acox-1.2 (Acyl-coenzyme A oxidase acox-1.2) in Caenorhabditis elegans

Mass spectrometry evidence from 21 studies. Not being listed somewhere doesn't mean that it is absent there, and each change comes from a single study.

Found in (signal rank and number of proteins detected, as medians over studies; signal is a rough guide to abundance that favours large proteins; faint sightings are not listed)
intestine: #430 of 2100 (1 study)
larva: #530 of 3300 (1 study)
young adult: #670 of 5200 (2 studies, 450 to 900)
L4 larva: #1000 of 3800 (2 studies, 920 to 1100)
whole organism: #1700 of 4500 (5 studies, 1300 to 2100)
whole animal: #2000 of 5000 (3 studies, 1400 to 2700)
whole body: #2100 of 5100 (5 studies, 820 to 3400)
gravid adult: #1900 of 3400 (1 study)

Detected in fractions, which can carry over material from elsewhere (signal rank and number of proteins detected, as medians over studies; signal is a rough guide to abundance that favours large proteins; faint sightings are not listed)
L4 larva, mitochondria: #390 of 5900 (1 study)
whole animal, polysomes: #660 of 2900 (1 study)
whole animal, insoluble fraction: #900 of 3900 (1 study)

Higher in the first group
tent-5(tm3504) mutant vs wild type [whole L4 larvae of Caenorhabditis elegans]: 1.8x (n=8)
L3 larvae (exiting dauer) vs dauer larvae [whole daf-2(e1370) mutant Caenorhabditis elegans larvae]: quantified only in L3 larva (n=3)

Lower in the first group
adult day 10 vs adult day 1 [single whole adult Caenorhabditis elegans worms]: quantified only in Day 1 (n=10)
day 6 vs day 0, wild type [insoluble protein aggregates from Caenorhabditis elegans]: 31x (n=3)
ufd-3 mutant vs wild type [whole Caenorhabditis elegans worms]: 2x (n=3)
day 5 vs day 1 of adulthood, wild type [whole adult C. elegans worms]: 4.6x (n=4)
ncl-1 RNAi vs control RNAi at adult day 2 [whole adult Caenorhabditis elegans worms fed E. coli HT115]: 1.7x (n=5)
adult day 12 vs adult day 2, both control RNAi [whole adult Caenorhabditis elegans worms fed E. coli HT115]: 1.8x (n=5)
200 µg/mL silica nanoparticles vs water mock control [whole 4-day-old adult Caenorhabditis elegans EG1285 unc-47p::GFP GABAergic reporter worms]: 1.9x (n=6)
cisplatin (300 ug/ml, 6 h) vs untreated [1-day-old adult Caenorhabditis elegans wild-type worms]: 1.6x (n=4)
cisplatin (300 ug/ml, 6 h) vs untreated, in sek-1 mutants [1-day-old adult Caenorhabditis elegans sek-1 mutant worms]: 1.4x (n=4)

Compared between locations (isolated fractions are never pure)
gonad vs intestine, single-worm tissue [Caenorhabditis elegans]: 34x lower (n=6)
gonad vs intestine, tissue pooled from five worms [Caenorhabditis elegans]: 73x lower (n=4)
gonad vs intestine [Caenorhabditis elegans]: quantified only in intestine (n=3)